**Epithelial cell fraction compared with whole jejunum tissue in adult mice [1-339 of 1356]**

From the distal jejunum of adult male C57BL/6J mice, whole-wall tissue and an epithelial cell-enriched fraction were both collected and analysed by label-free SWATH mass spectrometry. Whole tissue also contains lamina propria, submucosa, smooth muscle, nerves and blood, so the comparison mainly shows what the epithelial isolation gains and loses.

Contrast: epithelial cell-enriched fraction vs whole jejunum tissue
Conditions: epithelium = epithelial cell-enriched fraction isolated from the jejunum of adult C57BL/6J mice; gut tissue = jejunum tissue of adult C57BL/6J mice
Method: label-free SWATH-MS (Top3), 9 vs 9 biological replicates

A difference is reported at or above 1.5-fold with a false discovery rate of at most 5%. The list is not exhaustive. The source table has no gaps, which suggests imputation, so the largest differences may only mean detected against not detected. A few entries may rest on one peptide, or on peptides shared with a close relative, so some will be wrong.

Of 3638 proteins tested, 677 were higher and 679 lower in “epithelium” than in “gut tissue”.

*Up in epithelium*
gene	fold
Tmem126a	8.2×
Otud4	6.5×
Polr2i	5.1×
Plb1	5×
Dock7	4.8×
Slc15a1	4.2×
Ces2e	4.1×
Mttp	4×
Hars2	3.8×
Cox7a1	3.8×
Ces2c	3.8×
Chd7	3.8×
Acox1	3.7×
Nudt7	3.6×
Filip1	3.6×
Enpep	3.6×
Scp2	3.5×
Tmigd1	3.4×
Krt20	3.4×
Rp2	3.3×
Naaladl1	3.2×
Spink1	3.2×
Gemin5	3.1×
Mme	3.1×
Anpep	3.1×
Fam20b	3.1×
Ace	3.1×
Arg2	3.1×
Lmnb2	3.1×
Slc6a19	3.1×
Xpnpep2	3.1×
Frk	3×
Ces2a	3×
Slc5a1	3×
Ckmt1	3×
Pdzk1	3×
Cat	3×
Suox	3×
Uqcr10	2.9×
Inf2	2.9×
Cox7c	2.9×
Plekha7	2.8×
Ace2	2.8×
Abhd6	2.8×
Slc26a2	2.8×
Acsl5	2.8×
Nts	2.8×
Hadh	2.8×
Cox7a2	2.8×
Micu1	2.8×
Misp	2.8×
Npc1l1	2.8×
Cdhr5	2.8×
Ceacam1	2.8×
Tmem236	2.7×
Tmem86b	2.7×
Apob	2.7×
Slc10a2	2.7×
Cir1	2.7×
Dnah3	2.7×
Asah2	2.7×
Maoa	2.7×
Mcee	2.7×
Cenpp	2.6×
Clca4a	2.6×
Mogat2	2.6×
Rab17	2.6×
Sct	2.6×
Slc27a4	2.6×
Ptprh	2.6×
Mpp1	2.6×
Enpp4	2.6×
Vamp3	2.6×
Slc34a2	2.6×
Dnah5	2.6×
Ifi27l2b	2.5×
Tor1aip2	2.5×
Mgst3	2.5×
Krt19	2.5×
Otc	2.5×
Gal3st2	2.5×
Ehhadh	2.5×
Dpep1	2.5×
Cyp2d26	2.5×
Acaa1a	2.5×
Fuca2	2.5×
Slc25a5	2.5×
Me2	2.5×
Gramd2b	2.4×
Gucy2c	2.4×
Neu1	2.4×
Ppl	2.4×
Fam151a	2.4×
Papola	2.4×
Atp1b1	2.4×
Coro2a	2.4×
Atp5if1	2.4×
Slc3a1	2.4×
Ces1f	2.4×
Mep1b	2.4×
Pls1	2.4×
Pon2	2.4×
Aldh1b1	2.4×
Hsd17b4	2.4×
Kdelr1	2.4×
Brcc3	2.4×
Myo1a	2.4×
Entpd5	2.4×
Eps8	2.4×
Slc43a2	2.4×
Krt8	2.4×
Krt7	2.3×
Cox6a1	2.3×
Patj	2.3×
Slc67a1	2.3×
Tprn	2.3×
Iap	2.3×
Tmlhe	2.3×
Fmo5	2.3×
Cracd	2.3×
Krt18	2.3×
Chchd7	2.3×
Nherf1	2.3×
Cyp3a13	2.3×
Vil1	2.3×
Fuca1	2.3×
Pm20d1	2.3×
Gng5	2.3×
Slc25a22	2.3×
Cds1	2.3×
Rmdn3	2.3×
Abcb7	2.3×
Phb1	2.3×
Cmc1	2.2×
Bcl2l1	2.2×
Cyp4v2	2.2×
Agmat	2.2×
Cyb5a	2.2×
Cox6b1	2.2×
Eps8l3	2.2×
Cox7b	2.2×
Chdh	2.2×
Slc51b	2.2×
Fahd1	2.2×
Atp9a	2.2×
Ugt1a7	2.2×
Mal2	2.2×
Nhsl1	2.2×
Chchd1	2.2×
Heph	2.2×
Tmem41a	2.2×
Letm1	2.2×
Nucb1	2.2×
Serhl	2.2×
Lypd8	2.2×
Dpp4	2.1×
Bak1	2.1×
Abcd3	2.1×
Chp1	2.1×
Prex1	2.1×
Slc25a45	2.1×
Abcb1a	2.1×
Faah	2.1×
Cps1	2.1×
Smpdl3a	2.1×
F11r	2.1×
Oat	2.1×
Slc25a24	2.1×
Mrps23	2.1×

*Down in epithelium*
gene	fold
Myh11	120×
Des	74×
Myl9	71×
Tpm2	42×
Flna	29×
Mylk	25×
Col6a2	22×
Vim	20×
Csrp1	19×
Tagln	19×
Cit	17×
Ncor1	16×
Cnn1	16×
Fabp3	15×
Col6a1	14×
Col1a2	13×
Dcn	12×
Col2a1	12×
Nat10	12×
Tpm1	12×
Lgals1	11×
Fabp4	11×
Tgfbi	10×
Ckb	9.9×
Dmd	9.9×
Mfap4	9.5×
Gal	9.3×
Pcp4	9.2×
Postn	9.1×
Ykt6	9.1×
Bgn	9×
Serpinh1	8.8×
Ogn	8.8×
Flnc	8.4×
Prelp	7.9×
Ilk	7.7×
Crip2	7.6×
Aoc3	7.6×
Tmod1	7.5×
Myh10	7.3×
Ppp1r12b	7.1×
Ltbp4	7×
Anxa6	6.9×
Tgfb1i1	6.8×
Pgm5	6.6×
Tnc	6.6×
Lmod1	6.5×
Lamc1	6.3×
Lpp	6.3×
Rsu1	6.3×
Gpx3	6.2×
Prph	6.1×
Smtn	6×
Actn1	6×
Pdlim7	6×
Hspa2	5.8×
Ldhb	5.8×
Ckm	5.7×
Cavin1	5.6×
Lingo1	5.6×
Mustn1	5.6×
Pcsk1n	5.5×
Cav1	5.5×
Dpt	5.3×
Macroh2a2	5.2×
Col12a1	5.1×
Hspb1	5.1×
Mug1	5.1×
Ehd2	5×
Col1a1	5×
Gstm1	5×
Cap2	4.8×
Ccdc61	4.8×
Aspn	4.8×
Ube2c	4.8×
Lum	4.7×
Prg2	4.6×
Ak1	4.6×
Acad9	4.5×
Rras	4.5×
F13a1	4.5×
Dpysl2	4.4×
Plin4	4.4×
Kank2	4.4×
Cnn3	4.3×
Vcl	4.3×
Gimap4	4.2×
Palld	4.2×
Pdlim3	4.2×
Tgm2	4.2×
Gbp2	4.1×
Prkacb	4×
Synpo2	4×
Pex11b	3.9×
Lrrc47	3.9×
Dpysl3	3.8×
Uchl1	3.8×
Cyp20a1	3.8×
Col5a2	3.8×
Tubb2a	3.8×
Cdk2	3.7×
Fgb	3.7×
Capn2	3.7×
Mfap2	3.7×
Fbn1	3.7×
Ahsg	3.7×
Itpr3	3.6×
Col4a2	3.6×
Fbln1	3.6×
S100a6	3.6×
Fermt2	3.6×
Septin2	3.6×
Lims2	3.5×
Fbln5	3.5×
Rbpms	3.5×
Nid1	3.5×
Camk1	3.5×
Slmap	3.5×
S100a4	3.5×
Hk1	3.4×
Hspg2	3.4×
Col15a1	3.4×
Exoc3	3.4×
Ptma	3.4×
Ptgs1	3.4×
S100a11	3.4×
Itga5	3.4×
Gps1	3.3×
Col4a3	3.3×
Myl6	3.3×
Map7d1	3.3×
Aldh1a3	3.2×
Atp2b4	3.2×
Anxa1	3.1×
Pygb	3.1×
Lims1	3.1×
Myl6b	3.1×
Mcts1	3.1×
Tubb2b	3.1×
Cavin3	3.1×
Gucy1b1	3×
Tf	3×
Ppp3r1	3×
Cavin2	3×
Fkbp9	3×
Marcks	3×
Scg2	2.9×
Serpina1d	2.9×
Scoc	2.9×
Abracl	2.9×
Ppp1r12a	2.9×
Ttr	2.9×
Bag2	2.8×
Tinagl1	2.8×
Lama4	2.8×
Tpp2	2.8×
Tubb5	2.8×
Dusp3	2.8×
Sntb2	2.8×
Serpina1e	2.8×
Synm	2.8×
Kctd12	2.8×
Anxa5	2.7×
Parva	2.7×
Mtap	2.7×
Appl1	2.7×
Man2c1	2.7×
Tln1	2.6×
Srm	2.6×
Akr1b1	2.6×

Brush-border and absorptive enterocyte proteins rise in the epithelial fraction, including the peptide transporter PEPT1 (Slc15a1), aminopeptidase N, glutamyl aminopeptidase, neprilysin, angiotensin-converting enzyme, microsomal triglyceride transfer protein and keratin 20. Smooth-muscle proteins (myosin-11, desmin, calponin-1, smooth-muscle myosin light chain kinase), extracellular matrix (collagens I, IV and VI, decorin, periostin), fibrinogen and the neuronal peptide galanin fall, most of them steeply, because the muscle wall, stroma, nerves and blood are left behind. The decrease of such non-epithelial material, rather than regulation within cells, accounts for most of the strong changes.